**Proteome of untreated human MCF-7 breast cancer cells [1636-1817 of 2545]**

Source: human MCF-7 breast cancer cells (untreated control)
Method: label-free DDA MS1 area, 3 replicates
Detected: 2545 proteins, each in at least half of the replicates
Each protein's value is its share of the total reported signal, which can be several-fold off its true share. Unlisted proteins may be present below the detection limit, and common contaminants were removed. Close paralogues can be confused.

1636. ATP2B4 – Plasma membrane calcium-transporting ATPase 4 [55 ppm]
1637. GNG12 – Guanine nucleotide-binding protein G(I)/G(S)/G(O) subunit gamma-12 [55 ppm]
1638. MRPL23 – Large ribosomal subunit protein uL23m [55 ppm]
1639. MAGT1 – Dolichyl-diphosphooligosaccharide--protein glycosyltransferase subunit MAGT1 [55 ppm]
1640. DDX47 – Probable ATP-dependent RNA helicase DDX47 [55 ppm]
1641. NPEPL1 – Probable aminopeptidase NPEPL1 [55 ppm]
1642. MGMT – Methylated-DNA--protein-cysteine methyltransferase [55 ppm]
1643. ETFDH – Electron transfer flavoprotein-ubiquinone oxidoreductase, mitochondrial [55 ppm]
1644. RRP8 – Ribosomal RNA-processing protein 8 [55 ppm]
1645. SART3 – Spliceosome associated factor 3, U4/U6 recycling protein [55 ppm]
1646. ARL6IP4 – ADP-ribosylation factor-like protein 6-interacting protein 4 [55 ppm]
1647. BDH1 – D-beta-hydroxybutyrate dehydrogenase, mitochondrial [55 ppm]
1648. SMS – Spermine synthase [55 ppm]
1649. SMC4 – Structural maintenance of chromosomes protein 4 [54 ppm]
1650. LUC7L – Putative RNA-binding protein Luc7-like 1 [54 ppm]
1651. SEC31A – Protein transport protein Sec31A [54 ppm]
1652. WDR46 – WD repeat-containing protein 46 [54 ppm]
1653. SUCLG2 – Succinate--CoA ligase [GDP-forming] subunit beta, mitochondrial [54 ppm]
1654. RHOG – Rho-related GTP-binding protein RhoG [54 ppm]
1655. VAT1 – Synaptic vesicle membrane protein VAT-1 homolog [54 ppm]
1656. PDCD10 – Programmed cell death protein 10 [54 ppm]
1657. CRABP1 – Cellular retinoic acid-binding protein 1 [54 ppm]
1658. FAM83H – Protein FAM83H [53 ppm]
1659. IMP4 – U3 small nucleolar ribonucleoprotein protein IMP4 [53 ppm]
1660. PSMD8 – 26S proteasome non-ATPase regulatory subunit 8 [53 ppm]
1661. GPR89B – Golgi pH regulator B [53 ppm]
1662. PRMT5 – Protein arginine N-methyltransferase 5 [53 ppm]
1663. RAB8B – Ras-related protein Rab-8B [53 ppm]
1664. MRPS18B – Small ribosomal subunit protein mS40 [53 ppm]
1665. PTCD3 – Small ribosomal subunit protein mS39 [53 ppm]
1666. ADISSP – Adipose-secreted signaling protein [53 ppm]
1667. ABCF2 – ATP-binding cassette sub-family F member 2 [53 ppm]
1668. NEDD8 – Ubiquitin-like protein NEDD8 [53 ppm]
1669. NLN – Neurolysin, mitochondrial [53 ppm]
1670. TES – Testin [53 ppm]
1671. COPS4 – COP9 signalosome complex subunit 4 [52 ppm]
1672. FAHD1 – Oxaloacetate tautomerase FAHD1, mitochondrial [52 ppm]
1673. AP2B1 – AP-2 complex subunit beta [52 ppm]
1674. SRP54 – Signal recognition particle subunit SRP54 [52 ppm]
1675. VPS29 – Vacuolar protein sorting-associated protein 29 [52 ppm]
1676. POFUT1 – GDP-fucose protein O-fucosyltransferase 1 [52 ppm]
1677. PDLIM5 – PDZ and LIM domain protein 5 [52 ppm]
1678. HDAC2 – Histone deacetylase 2 [52 ppm]
1679. MBNL1 – Muscleblind-like protein 1 [52 ppm]
1680. PPP1R13L – RelA-associated inhibitor [52 ppm]
1681. MRPL17 – Large ribosomal subunit protein bL17m [52 ppm]
1682. SRSF11 – Serine/arginine-rich splicing factor 11 [52 ppm]
1683. COPZ1 – Coatomer subunit zeta-1 [52 ppm]
1684. CLIC3 – Chloride intracellular channel protein 3 [52 ppm]
1685. PPIC – Peptidyl-prolyl cis-trans isomerase C [52 ppm]
1686. TNKS1BP1 – 182 kDa tankyrase-1-binding protein [52 ppm]
1687. NUDCD1 – NudC domain-containing protein 1 [52 ppm]
1688. MARCKSL1 – MARCKS-related protein [52 ppm]
1689. PYCR2 – Pyrroline-5-carboxylate reductase 2 [51 ppm]
1690. PEPD – Xaa-Pro dipeptidase [51 ppm]
1691. DNM2 – Dynamin-2 [51 ppm]
1692. MEA1 – Male-enhanced antigen 1 [51 ppm]
1693. BUD31 – Protein BUD31 homolog [51 ppm]
1694. PWP1 – Periodic tryptophan protein 1 homolog [51 ppm]
1695. CD2AP – CD2-associated protein [51 ppm, seen in 2 of 3]
1696. NMT1 – Glycylpeptide N-tetradecanoyltransferase 1 [51 ppm]
1697. TIMM44 – Mitochondrial import inner membrane translocase subunit TIM44 [51 ppm]
1698. PSMF1 – Proteasome inhibitor PI31 subunit [51 ppm]
1699. PQBP1 – Polyglutamine-binding protein 1 [51 ppm]
1700. MRPS35 – Small ribosomal subunit protein mS35 [51 ppm]
1701. KDM3B – Lysine-specific demethylase 3B [51 ppm]
1702. MRPS34 – Small ribosomal subunit protein mS34 [51 ppm]
1703. RFC4 – Replication factor C subunit 4 [51 ppm]
1704. SCAMP4 – Secretory carrier-associated membrane protein 4 [51 ppm]
1705. RO60 – RNA-binding protein RO60 [51 ppm]
1706. SPR – Sepiapterin reductase [50 ppm]
1707. ABCC3 – ATP-binding cassette sub-family C member 3 [50 ppm]
1708. GRHPR – Glyoxylate reductase/hydroxypyruvate reductase [50 ppm]
1709. PAPSS1 – Bifunctional 3'-phosphoadenosine 5'-phosphosulfate synthase 1 [50 ppm]
1710. SH3GLB2 – Endophilin-B2 [50 ppm]
1711. HMCES – Abasic site processing protein HMCES [50 ppm]
1712. NUP50 – Nuclear pore complex protein Nup50 [50 ppm]
1713. RAB13 – Ras-related protein Rab-13 [50 ppm]
1714. UBQLN1 – Ubiquilin-1 [50 ppm]
1715. UCHL3 – Ubiquitin carboxyl-terminal hydrolase isozyme L3 [50 ppm]
1716. SAFB2 – Scaffold attachment factor B2 [50 ppm]
1717. NPC2 – NPC intracellular cholesterol transporter 2 [50 ppm]
1718. USP10 – Ubiquitin carboxyl-terminal hydrolase 10 [50 ppm]
1719. MAPK1 – Mitogen-activated protein kinase 1 [49 ppm]
1720. AATF – Protein AATF [49 ppm]
1721. C11orf68 – UPF0696 protein C11orf68 [49 ppm]
1722. EML4 – Echinoderm microtubule-associated protein-like 4 [49 ppm]
1723. SUCLA2 – Succinate--CoA ligase [ADP-forming] subunit beta, mitochondrial [49 ppm]
1724. SMARCA4 – SWI/SNF-related matrix-associated actin-dependent regulator of chromatin subfamily A member 4 [49 ppm]
1725. ZPR1 – Zinc finger protein ZPR1 [49 ppm]
1726. B3GAT3 – Galactosylgalactosylxylosylprotein 3-beta-glucuronosyltransferase 3 [49 ppm]
1727. TBCB – Tubulin-folding cofactor B [49 ppm]
1728. CHLSN – Protein cholesin [49 ppm]
1729. EIF4EBP1 – Eukaryotic translation initiation factor 4E-binding protein 1 [49 ppm]
1730. SCCPDH – Saccharopine dehydrogenase-like oxidoreductase [49 ppm]
1731. CAV1 – Caveolin-1 [49 ppm]
1732. RAB6D – Ras-related protein Rab-6D [49 ppm]
1733. MACROD1 – ADP-ribose glycohydrolase MACROD1 [49 ppm]
1734. PDLIM7 – PDZ and LIM domain protein 7 [49 ppm]
1735. RCOR1 – REST corepressor 1 [49 ppm]
1736. SART1 – U4/U6.U5 tri-snRNP-associated protein 1 [49 ppm]
1737. SMN1 – Survival motor neuron protein [49 ppm]
1738. MGST1 – Microsomal glutathione S-transferase 1 [48 ppm]
1739. RAB9A – Ras-related protein Rab-9A [48 ppm]
1740. CELSR2 – Cadherin EGF LAG seven-pass G-type receptor 2 [48 ppm]
1741. MRPL24 – Large ribosomal subunit protein uL24m [48 ppm]
1742. GPAA1 – GPI-anchor transamidase component GPAA1 [48 ppm]
1743. MVP – Major vault protein [48 ppm]
1744. ZNRD2 – Protein ZNRD2 [48 ppm]
1745. STAT3 – Signal transducer and activator of transcription 3 [48 ppm]
1746. MRPL47 – Large ribosomal subunit protein uL29m [48 ppm]
1747. PDLIM4 – PDZ and LIM domain protein 4 [48 ppm]
1748. ALDH3A1 – Aldehyde dehydrogenase, dimeric NADP-preferring [48 ppm]
1749. COPS6 – COP9 signalosome complex subunit 6 [48 ppm]
1750. PIN4 – Peptidyl-prolyl cis-trans isomerase NIMA-interacting 4 [48 ppm]
1751. PPP3CA – Protein phosphatase 3 catalytic subunit alpha [48 ppm]
1752. PURB – Transcriptional regulator protein Pur-beta [48 ppm]
1753. DDX42 – ATP-dependent RNA helicase DDX42 [48 ppm]
1754. PDCD5 – Programmed cell death protein 5 [48 ppm, seen in 2 of 3]
1755. SNX1 – Sorting nexin-1 [47 ppm]
1756. GIGYF2 – GRB10-interacting GYF protein 2 [47 ppm]
1757. MRPL38 – Large ribosomal subunit protein mL38 [47 ppm]
1758. STK26 – Serine/threonine-protein kinase 26 [47 ppm]
1759. MAP7 – Ensconsin [47 ppm]
1760. SUMF2 – Inactive C-alpha-formylglycine-generating enzyme 2 [47 ppm]
1761. KLC1 – Kinesin light chain 1 [47 ppm]
1762. GCLC – Glutamate--cysteine ligase catalytic subunit [47 ppm]
1763. SEC24C – Protein transport protein Sec24C [47 ppm]
1764. SMAP – Small acidic protein [47 ppm]
1765. PPIH – Peptidyl-prolyl cis-trans isomerase H [47 ppm]
1766. HTATSF1 – 17S U2 SnRNP complex component HTATSF1 [47 ppm]
1767. STAT1 – Signal transducer and activator of transcription 1-alpha/beta [47 ppm]
1768. ITGAV – Integrin alpha-V [47 ppm]
1769. HMBS – Porphobilinogen deaminase [47 ppm]
1770. IFI16 – Gamma-interferon-inducible protein 16 [47 ppm]
1771. OXA1L – Mitochondrial inner membrane protein OXA1L [47 ppm]
1772. PPIG – Peptidyl-prolyl cis-trans isomerase G [47 ppm]
1773. DCTPP1 – dCTP pyrophosphatase 1 [46 ppm]
1774. QPRT – Nicotinate-nucleotide pyrophosphorylase [carboxylating] [46 ppm]
1775. AKT1S1 – Proline-rich AKT1 substrate 1 [46 ppm]
1776. DDX52 – Probable ATP-dependent RNA helicase DDX52 [46 ppm]
1777. MRPL40 – Large ribosomal subunit protein mL40 [46 ppm]
1778. GPS1 – COP9 signalosome complex subunit 1 [46 ppm]
1779. STX7 – Syntaxin-7 [46 ppm]
1780. MRPL58 – Large ribosomal subunit protein mL62 [46 ppm]
1781. BPNT1 – 3'(2'),5'-bisphosphate nucleotidase 1 [46 ppm]
1782. HEXA – Beta-hexosaminidase subunit alpha [46 ppm]
1783. LPP – Lipoma-preferred partner [46 ppm]
1784. UTP14A – U3 small nucleolar RNA-associated protein 14 homolog A [46 ppm]
1785. NCEH1 – Neutral cholesterol ester hydrolase 1 [45 ppm]
1786. EIF3G – Eukaryotic translation initiation factor 3 subunit G [45 ppm]
1787. PALLD – Palladin [45 ppm]
1788. MRPL39 – Large ribosomal subunit protein mL39 [45 ppm]
1789. PFDN1 – Prefoldin subunit 1 [45 ppm]
1790. HSP90AA4P – Putative heat shock protein HSP 90-alpha A4 [45 ppm]
1791. ATP2A3 – Sarcoplasmic/endoplasmic reticulum calcium ATPase 3 [45 ppm]
1792. PLRG1 – Pleiotropic regulator 1 [45 ppm]
1793. MPDU1 – Mannose-P-dolichol utilization defect 1 protein [45 ppm]
1794. OGFR – Opioid growth factor receptor [45 ppm]
1795. LSM12 – Protein LSM12 [45 ppm]
1796. NUP153 – Nuclear pore complex protein Nup153 [45 ppm]
1797. SBDS – Ribosome maturation protein SBDS [45 ppm]
1798. KANK2 – KN motif and ankyrin repeat domain-containing protein 2 [45 ppm]
1799. DDRGK1 – DDRGK domain-containing protein 1 [45 ppm]
1800. NCOA5 – Nuclear receptor coactivator 5 [45 ppm]
1801. SCARB1 – Scavenger receptor class B member 1 [45 ppm]
1802. SNW1 – SNW domain-containing protein 1 [44 ppm]
1803. GLA – Alpha-galactosidase A [44 ppm]
1804. ARF5 – ADP-ribosylation factor 5 [44 ppm]
1805. UBE2V2 – Ubiquitin-conjugating enzyme E2 variant 2 [44 ppm]
1806. METAP1 – Methionine aminopeptidase 1 [44 ppm]
1807. MRPL9 – Large ribosomal subunit protein bL9m [44 ppm]
1808. SUPT5H – Transcription elongation factor SPT5 [44 ppm]
1809. DDAH2 – Putative hydrolase DDAH2 [44 ppm]
1810. SRPRA – Signal recognition particle receptor subunit alpha [44 ppm]
1811. CAST – Calpastatin [44 ppm]
1812. RPL26L1 – Ribosomal protein uL24-like [44 ppm]
1813. ALDH16A1 – Aldehyde dehydrogenase family 16 member A1 [44 ppm]
1814. ZC3H15 – Zinc finger CCCH domain-containing protein 15 [44 ppm]
1815. RUFY1 – RUN and FYVE domain-containing protein 1 [44 ppm]
1816. SNRNP40 – U5 small nuclear ribonucleoprotein 40 kDa protein [44 ppm]
1817. HDHD5 – Haloacid dehalogenase-like hydrolase domain-containing 5 [44 ppm]